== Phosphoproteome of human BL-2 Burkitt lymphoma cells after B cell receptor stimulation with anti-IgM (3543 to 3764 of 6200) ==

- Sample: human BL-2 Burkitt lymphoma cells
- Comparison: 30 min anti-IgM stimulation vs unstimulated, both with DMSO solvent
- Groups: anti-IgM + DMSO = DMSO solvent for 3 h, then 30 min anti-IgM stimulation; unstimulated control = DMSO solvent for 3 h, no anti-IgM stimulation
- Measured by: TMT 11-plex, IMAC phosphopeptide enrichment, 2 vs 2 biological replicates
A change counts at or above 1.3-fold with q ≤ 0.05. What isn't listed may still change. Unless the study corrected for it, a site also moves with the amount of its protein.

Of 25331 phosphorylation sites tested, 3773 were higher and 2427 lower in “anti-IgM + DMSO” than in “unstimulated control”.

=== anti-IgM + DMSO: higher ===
- DMXL1 S1905 – DmX-like protein 1 [Q9Y485] [1.8×]
- CARMIL1 S1094 – F-actin-uncapping protein LRRC16A [Q5VZK9] [1.8×]
- THRAP3 S575 – Thyroid hormone receptor-associated protein 3 [Q9Y2W1] [1.8×]
- ANKRD12 S1143 – Ankyrin repeat domain-containing protein 12 [Q6UB98] [1.8×]
- HDLBP S904 – Vigilin [Q00341] [1.8×]
- ZHX1 S202 – Zinc fingers and homeoboxes protein 1 [Q9UKY1] [1.8×]
- NOB1 S325 – RNA-binding protein NOB1 [Q9ULX3] [1.8×]
- ABI1 S231 – Abl interactor 1 [Q8IZP0] [1.8×]
- GCSAM Y106 – Germinal center-associated signaling and motility protein [Q8N6F7] [1.8×]
- TRIM28 S473 – Transcription intermediary factor 1-beta [Q13263] [1.8×]
- BEND3 T124 – BEN domain-containing protein 3 [Q5T5X7] [1.8×]
- ZNF106 S859 – Zinc finger protein 106 [Q9H2Y7] [1.8×]
- STAU2 S440 – Double-stranded RNA-binding protein Staufen homolog 2 [Q9NUL3] [1.8×]
- TMUB1 S127 – Transmembrane and ubiquitin-like domain-containing protein 1 [Q9BVT8] [1.8×]
- PLEKHG2 T466 – Pleckstrin homology domain-containing family G member 2 [Q9H7P9] [1.8×]
- LZTS1 S38 – Leucine zipper putative tumor suppressor 1 [Q9Y250] [1.8×]
- TNFRSF14 S240 – Tumor necrosis factor receptor superfamily member 14 [Q92956] [1.8×]
- EDF1 S87 – Endothelial differentiation-related factor 1 [O60869] [1.8×]
- COPS7A S267 – COP9 signalosome complex subunit 7a [Q9UBW8] [1.8×]
- RABGAP1L S66 – Rab GTPase-activating protein 1-like [Q5R372] [1.8×]
- ARHGEF2 S645 – Rho guanine nucleotide exchange factor 2 [Q92974] [1.8×]
- PDS5B S1176 – Sister chromatid cohesion protein PDS5 homolog B [Q9NTI5] [1.8×]
- NF1 S2521 – Neurofibromin [P21359] [1.8×]
- LIMK2 S297 – LIM domain kinase 2 [P53671] [1.8×]
- CXCR4 S319 – C-X-C chemokine receptor type 4 [P61073] [1.8×]
- FOXP4 S554 – Forkhead box protein P4 [Q8IVH2] [1.8×]
- CUX1 S1231 – Homeobox protein cut-like 1 [P39880-3] [1.8×]
- BLNK S219 – B-cell linker protein [Q8WV28] [1.8×]
- AKAP5 S81 – A-kinase anchor protein 5 [P24588] [1.8×]
- ARID1A S382 – AT-rich interactive domain-containing protein 1A [O14497] [1.8×]
- WEE1 S127 – Wee1-like protein kinase [P30291] [1.8×]
- ZMYM4 S1181 – Zinc finger MYM-type protein 4 [Q5VZL5] [1.8×]
- G3BP1 S250 – Ras GTPase-activating protein-binding protein 1 [Q13283] [1.8×]
- BIRC6 S4848 – Dual E2 ubiquitin-conjugating enzyme/E3 ubiquitin-protein ligase BIRC6 [Q9NR09] [1.8×]
- SLC4A2 S144 – Anion exchange protein 2 [P04920] [1.8×]
- PDS5A S1186 – Sister chromatid cohesion protein PDS5 homolog A [Q29RF7] [1.8×]
- NEK9 S868 – Serine/threonine-protein kinase Nek9 [Q8TD19] [1.8×]
- AMMECR1L S74 – AMMECR1-like protein [Q6DCA0] [1.8×]
- KAZN S346 – Kazrin [Q674X7] [1.8×]
- CBL S17 – E3 ubiquitin-protein ligase CBL [P22681] [1.8×]
- CDC16 S560 – Cell division cycle protein 16 homolog [Q13042] [1.8×]
- ARHGAP35 S1153 – Rho GTPase-activating protein 35 [Q9NRY4] [1.8×]
- NUFIP2 S629 – FMR1-interacting protein NUFIP2 [Q7Z417] [1.8×]
- ERBIN S630 – Erbin [Q96RT1] [1.8×]
- RIC1 S1019 – Guanine nucleotide exchange factor subunit RIC1 [Q4ADV7] [1.8×]
- PLIN3 S130 – Perilipin-3 [O60664] [1.8×]
- RIC1 S1037 – Guanine nucleotide exchange factor subunit RIC1 [Q4ADV7] [1.8×]
- ARF4 S147 – ADP-ribosylation factor 4 [P18085] [1.8×]
- FSD1L S352 – FSD1-like protein [Q9BXM9] [1.8×]
- STAM2 Y371 – Signal transducing adapter molecule 2 [O75886] [1.8×]
- PHF2 S899 – Lysine-specific demethylase PHF2 [O75151] [1.8×]
- WIPF2 S266 – WAS/WASL-interacting protein family member 2 [Q8TF74] [1.8×]
- GTSE1 S247 – G2 and S phase-expressed protein 1 [Q9NYZ3] [1.8×]
- PIK3AP1 S174 – Phosphoinositide 3-kinase adapter protein 1 [Q6ZUJ8] [1.8×]
- ARHGEF12 S190 – Rho guanine nucleotide exchange factor 12 [Q9NZN5] [1.8×]
- CCNY S25 – Cyclin-Y [Q8ND76] [1.8×]
- C3orf20 S630 – Uncharacterized protein C3orf20 [Q8ND61] [1.8×]
- CD84 S293 – SLAM family member 5 [Q9UIB8] [1.8×]
- PDS5B Y1187 – Sister chromatid cohesion protein PDS5 homolog B [Q9NTI5] [1.8×]
- REV1 S901 – DNA repair protein REV1 [Q9UBZ9] [1.8×]
- JDP2 T148 – Jun dimerization protein 2 [Q8WYK2] [1.8×]
- PRCC S241 – Proline-rich protein PRCC [Q92733] [1.8×]
- LIMA1 S601 – LIM domain and actin-binding protein 1 [Q9UHB6] [1.8×]
- MAPRE1 S165 – Microtubule-associated protein RP/EB family member 1 [Q15691] [1.8×]
- FLNA S968 – Filamin-A [P21333] [1.8×]
- ARHGEF2 S137 – Rho guanine nucleotide exchange factor 2 [Q92974] [1.8×]
- MAPK3 Y204 – Mitogen-activated protein kinase 3 [P27361] [1.8×]
- MAPK3 T202 – Mitogen-activated protein kinase 3 [P27361] [1.8×]
- WIPF1 S342 – WAS/WASL-interacting protein family member 1 [O43516] [1.8×]
- POLR2M S179 – DNA-directed RNA polymerase II subunit GRINL1A [P0CAP2] [1.8×]
- DOP1A S1281 – Protein DOP1A [Q5JWR5] [1.8×]
- TUBA1A Y357 – Tubulin alpha-1A chain [Q71U36] [1.8×]
- TEAD1 S107 – Transcriptional enhancer factor TEF-1 [P28347] [1.8×]
- PTPRA S189 – Receptor-type tyrosine-protein phosphatase alpha [P18433] [1.8×]
- SCYL2 S677 – SCY1-like protein 2 [Q6P3W7] [1.8×]
- INPP5D T885 – Phosphatidylinositol 3,4,5-trisphosphate 5-phosphatase 1 [Q92835] [1.8×]
- VPS11 S303 – Vacuolar protein sorting-associated protein 11 homolog [Q9H270] [1.8×]
- ARL2BP S153 – ADP-ribosylation factor-like protein 2-binding protein [Q9Y2Y0] [1.8×]
- DTL S727 – Denticleless protein homolog [Q9NZJ0] [1.8×]
- HSP90AB1 Y619 – Heat shock protein HSP 90-beta [P08238] [1.8×]
- SMC4 Y175 – Structural maintenance of chromosomes protein 4 [Q9NTJ3] [1.8×]
- DENND1A S619 – DENN domain-containing protein 1A [Q8TEH3] [1.8×]
- ZNF318 S527 – Zinc finger protein 318 [Q5VUA4] [1.8×]
- NFIA S280 – Nuclear factor 1 A-type [Q12857] [1.8×]
- EIF1 T43 – Eukaryotic translation initiation factor 1 [P41567] [1.8×]
- CIRBP Y167 – Cold-inducible RNA-binding protein [Q14011] [1.8×]
- RANBP2 S1509 – E3 SUMO-protein ligase RanBP2 [P49792] [1.8×]
- LIME1 S61 – Lck-interacting transmembrane adapter 1 [Q9H400] [1.8×]
- CD2AP S542 – CD2-associated protein [Q9Y5K6] [1.8×]
- PATL1 S387 – Protein PAT1 homolog 1 [Q86TB9] [1.8×]
- DDX3X S590 – ATP-dependent RNA helicase DDX3X [O00571] [1.8×]
- EPRS1 Y827 – Bifunctional glutamate/proline--tRNA ligase [P07814] [1.8×]
- KAT7 S52 – Histone acetyltransferase KAT7 [O95251] [1.8×]
- STYX S193 and/or S201 – Serine/threonine/tyrosine-interacting protein [Q8WUJ0] [1.8×]
- BUD23 S248 – 18S rRNA (guanine-N(7))-methyltransferase [O43709] [1.8×]
- MED24 S863 – Mediator of RNA polymerase II transcription subunit 24 [O75448] [1.8×]
- ZMYM2 S112 – Zinc finger MYM-type protein 2 [Q9UBW7] [1.8×]
- IRAG2 S84 – Inositol 1,4,5-triphosphate receptor associated 2 [Q12912] [1.8×]
- CCT6A S528 – T-complex protein 1 subunit zeta [P40227] [1.8×]
- INPP5D S934 – Phosphatidylinositol 3,4,5-trisphosphate 5-phosphatase 1 [Q92835] [1.8×]
- DLG1 S568 – Disks large homolog 1 [Q12959] [1.8×]
- BICD2 S318 – Protein bicaudal D homolog 2 [Q8TD16] [1.8×]
- DNMBP S689 – Dynamin-binding protein [Q6XZF7] [1.8×]
- LIME1 S70 – Lck-interacting transmembrane adapter 1 [Q9H400] [1.8×]
- STAP1 S212 – Signal-transducing adaptor protein 1 [Q9ULZ2] [1.8×]
- NPEPPS S39 – Puromycin-sensitive aminopeptidase [P55786] [1.8×]
- HPS5 S602 – BLOC-2 complex member HPS5 [Q9UPZ3] [1.8×]
- DENND4C S1325 – DENN domain-containing protein 4C [Q5VZ89] [1.8×]
- PCNP S147 – PEST proteolytic signal-containing nuclear protein [Q8WW12] [1.8×]
- MINK1 S601 – Misshapen-like kinase 1 [Q8N4C8] [1.8×]
- ARHGEF6 S640 – Rho guanine nucleotide exchange factor 6 [Q15052] [1.8×]

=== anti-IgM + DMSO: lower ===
- SRRM2 S1424 – Serine/arginine repetitive matrix protein 2 [Q9UQ35] [1.5×]
- HDAC9 S422 – Histone deacetylase 9 [Q9UKV0] [1.5×]
- GPS1 T479 – COP9 signalosome complex subunit 1 [Q13098] [1.5×]
- TMPO S306 – Lamina-associated polypeptide 2, isoforms beta/gamma [P42167] [1.5×]
- CIT S1993 – Citron Rho-interacting kinase [O14578] [1.5×]
- MIER1 S488 – Mesoderm induction early response protein 1 [Q8N108] [1.5×]
- DDB1 S720 – DNA damage-binding protein 1 [Q16531] [1.5×]
- RSRC2 S105 – Arginine/serine-rich coiled-coil protein 2 [Q7L4I2] [1.5×]
- ZC3H11A T185 – Zinc finger CCCH domain-containing protein 11A [O75152] [1.5×]
- CDV3 T182 – Protein CDV3 homolog [Q9UKY7] [1.5×]
- CDT1 S42 – DNA replication factor Cdt1 [Q9H211] [1.5×]
- ZNF106 T443 – Zinc finger protein 106 [Q9H2Y7] [1.5×]
- CDCA2 S614 – Cell division cycle-associated protein 2 [Q69YH5] [1.5×]
- PPP2R5D S75 – Serine/threonine-protein phosphatase 2A 56 kDa regulatory subunit delta isoform [Q14738] [1.5×]
- SMAD2 T8 – Mothers against decapentaplegic homolog 2 [Q15796] [1.5×]
- KAT6B T367 – Histone acetyltransferase KAT6B [Q8WYB5] [1.5×]
- DOCK10 S1257 – Dedicator of cytokinesis protein 10 [Q96BY6] [1.5×]
- GBP4 S626 – Guanylate-binding protein 4 [Q96PP9] [1.5×]
- MARK2 S390 – Serine/threonine-protein kinase MARK2 [Q7KZI7] [1.5×]
- ZNF710 S542 – Zinc finger protein 710 [Q8N1W2] [1.5×]
- PRRC2A S1435 – Protein PRRC2A [P48634] [1.5×]
- CENPV S61 – Centromere protein V [Q7Z7K6] [1.5×]
- ZC2HC1A S223 – Zinc finger C2HC domain-containing protein 1A [Q96GY0] [1.5×]
- HIVEP3 S1050 – Transcription factor HIVEP3 [Q5T1R4] [1.5×]
- CYLD S418 – Ubiquitin carboxyl-terminal hydrolase CYLD [Q9NQC7] [1.5×]
- TSC22D4 S190 – TSC22 domain family protein 4 [Q9Y3Q8] [1.5×]
- IRF2BP1 S436 – Interferon regulatory factor 2-binding protein 1 [Q8IU81] [1.5×]
- DOCK9 T1211 – Dedicator of cytokinesis protein 9 [Q9BZ29] [1.5×]
- LARP1 S517 – La-related protein 1 [Q6PKG0] [1.5×]
- TICRR T1134 – Treslin [Q7Z2Z1] [1.5×]
- ACYP2 S71 – Acylphosphatase-2 [P14621] [1.5×]
- NOP2 S666 – 28S rRNA (cytosine(4447)-C(5))-methyltransferase [P46087] [1.5×]
- BCL11A T701 – BCL11 transcription factor A [Q9H165] [1.5×]
- ZFC3H1 S805 – Zinc finger C3H1 domain-containing protein [O60293] [1.5×]
- E2F8 T58 – Transcription factor E2F8 [A0AVK6] [1.5×]
- USP36 S513 – Ubiquitin carboxyl-terminal hydrolase 36 [Q9P275] [1.5×]
- UTP3 S462 – Something about silencing protein 10 [Q9NQZ2] [1.5×]
- TK1 S231 – Thymidine kinase, cytosolic [P04183] [1.5×]
- TSC2 T927 – Tuberin [P49815] [1.5×]
- ANKHD1 S1429 – Ankyrin repeat and KH domain-containing protein 1 [Q8IWZ3] [1.5×]
- ARID2 S689 – AT-rich interactive domain-containing protein 2 [Q68CP9] [1.5×]
- EIF4G1 S704 – Eukaryotic translation initiation factor 4 gamma 1 [Q04637] [1.5×]
- DGCR8 S109 – Microprocessor complex subunit DGCR8 [Q8WYQ5] [1.5×]
- ZNF316 S112 – Zinc finger protein 316 [A6NFI3] [1.5×]
- TAF3 T364 – Transcription initiation factor TFIID subunit 3 [Q5VWG9] [1.5×]
- TICRR S1314 – Treslin [Q7Z2Z1] [1.5×]
- CCDC86 T65 – Coiled-coil domain-containing protein 86 [Q9H6F5] [1.5×]
- SLX4 S1453 – Structure-specific endonuclease subunit SLX4 [Q8IY92] [1.5×]
- ARHGAP15 T213 – Rho GTPase-activating protein 15 [Q53QZ3] [1.5×]
- MKI67 T1849 – Proliferation marker protein Ki-67 [P46013] [1.5×]
- HAUS6 S349 – HAUS augmin-like complex subunit 6 [Q7Z4H7] [1.5×]
- NOPCHAP1 S10 – NOP protein chaperone 1 [Q8N5I9] [1.5×]
- EXOC1 T445 – Exocyst complex component 1 [Q9NV70] [1.5×]
- ERBIN S852 – Erbin [Q96RT1] [1.5×]
- PCNP T139 – PEST proteolytic signal-containing nuclear protein [Q8WW12] [1.5×]
- DOCK7 S900 – Dedicator of cytokinesis protein 7 [Q96N67] [1.5×]
- CENPC T734 – Centromere protein C [Q03188] [1.5×]
- TMEM154 S155 – Transmembrane protein 154 [Q6P9G4] [1.5×]
- ATF7 S44 – Cyclic AMP-dependent transcription factor ATF-7 [P17544] [1.5×]
- CCDC138 S154 – Coiled-coil domain-containing protein 138 [Q96M89] [1.5×]
- TRAM1 S365 – Translocating chain-associated membrane protein 1 [Q15629] [1.4×]
- SCAF1 S564 and/or S567 – Splicing factor, arginine/serine-rich 19 [Q9H7N4] [1.4×]
- APC S2533 – Adenomatous polyposis coli protein [P25054] [1.4×]
- RFC1 S190 – Replication factor C subunit 1 [P35251] [1.4×]
- NUMA1 S1830 – Nuclear mitotic apparatus protein 1 [Q14980] [1.4×]
- SYK S316 – Tyrosine-protein kinase SYK [P43405] [1.4×]
- NMT1 S73 – Glycylpeptide N-tetradecanoyltransferase 1 [P30419] [1.4×]
- VGLL4 S261 – Transcription cofactor vestigial-like protein 4 [Q14135] [1.4×]
- AMPD2 T63 – AMP deaminase 2 [Q01433] [1.4×]
- NUP133 S45 – Nuclear pore complex protein Nup133 [Q8WUM0] [1.4×]
- CENPC S620 – Centromere protein C [Q03188] [1.4×]
- TPPP S160 – Tubulin polymerization-promoting protein [O94811] [1.4×]
- PPFIBP1 S794 – Liprin-beta-1 [Q86W92] [1.4×]
- NDC1 T414 – Nucleoporin NDC1 [Q9BTX1] [1.4×]
- KNL1 T539 – Outer kinetochore KNL1 complex subunit KNL1 [Q8NG31] [1.4×]
- CLSPN S1289 – Claspin [Q9HAW4] [1.4×]
- NAP1L1 T62 – Nucleosome assembly protein 1-like 1 [P55209] [1.4×]
- NUGGC S785 – Nuclear GTPase SLIP-GC [Q68CJ6] [1.4×]
- NKTR S416 – NK-tumor recognition protein [P30414] [1.4×]
- SMARCA5 S171 – SWI/SNF-related matrix-associated actin-dependent regulator of chromatin subfamily A member 5 [O60264] [1.4×]
- CENPF S106 – Centromere protein F [P49454] [1.4×]
- MAP2 T1631 – Microtubule-associated protein 2 [P11137] [1.4×]
- METTL3 S30 – N(6)-adenosine-methyltransferase catalytic subunit METTL3 [Q86U44] [1.4×]
- NSD2 T114 – Histone-lysine N-methyltransferase NSD2 [O96028] [1.4×]
- SON S1026 – Protein SON [P18583] [1.4×]
- TJP2 S702 – Tight junction protein 2 [Q9UDY2] [1.4×]
- BAZ1B S158 – Tyrosine-protein kinase BAZ1B [Q9UIG0] [1.4×]
- XRCC6 S477 – X-ray repair cross-complementing protein 6 [P12956] [1.4×]
- SNW1 S190 – SNW domain-containing protein 1 [Q13573] [1.4×]
- ITSN1 S986 – Intersectin-1 [Q15811] [1.4×]
- KCNH2 S320 – Voltage-gated inwardly rectifying potassium channel KCNH2 [Q12809] [1.4×]
- N4BP1 S550 – NEDD4-binding protein 1 [O75113] [1.4×]
- POLDIP3 S370 – Polymerase delta-interacting protein 3 [Q9BY77] [1.4×]
- SRRM2 S1032 – Serine/arginine repetitive matrix protein 2 [Q9UQ35] [1.4×]
- ARHGAP17 S676 – Rho GTPase-activating protein 17 [Q68EM7] [1.4×]
- TMEM209 S222 – Transmembrane protein 209 [Q96SK2] [1.4×]
- IL16 S844 – Pro-interleukin-16 [Q14005] [1.4×]
- LYSMD1 S33 – LysM and putative peptidoglycan-binding domain-containing protein 1 [Q96S90] [1.4×]
- KBTBD11 S310 – Kelch repeat and BTB domain-containing protein 11 [O94819] [1.4×]
- TNIP1 S612 – TNFAIP3-interacting protein 1 [Q15025] [1.4×]
- GAB1 S381 – GRB2-associated-binding protein 1 [Q13480] [1.4×]
- KAT14 S285 – Cysteine-rich protein 2-binding protein [Q9H8E8] [1.4×]
- CDK13 T1147 – Cyclin-dependent kinase 13 [Q14004] [1.4×]
- SPECC1L T52 – Cytospin-A [Q69YQ0] [1.4×]
- NFXL1 S65 – NF-X1-type zinc finger protein NFXL1 [Q6ZNB6] [1.4×]
- PAK1 S144 – Serine/threonine-protein kinase PAK 1 [Q13153] [1.4×]
- YLPM1 S756 – YLP motif-containing protein 1 [P49750] [1.4×]
- IFI16 T149 – Gamma-interferon-inducible protein 16 [Q16666] [1.4×]
- XPC S398 and/or S399 – DNA repair protein complementing XP-C cells [Q01831] [1.4×]
- ARID4A S1140 – AT-rich interactive domain-containing protein 4A [P29374] [1.4×]
- ACIN1 S377 – Apoptotic chromatin condensation inducer in the nucleus [Q9UKV3] [1.4×]